Oryctolagus cuniculus DHRS4, Dehydrogenase/reductase SDR family member 4

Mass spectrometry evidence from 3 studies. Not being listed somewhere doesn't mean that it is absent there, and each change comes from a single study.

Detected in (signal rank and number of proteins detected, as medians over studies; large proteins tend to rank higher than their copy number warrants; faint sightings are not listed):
• liver (Oryctolagus cuniculus with Rabbit haemorrhagic disease virus)	no. 140 of 1200 (1 study)
• liver	no. 150 of 1100 (1 study)
• heart left ventricle	no. 470 of 4300 (1 study)
• adipose-derived mesenchymal stem cells	no. 440 of 1800 (1 study)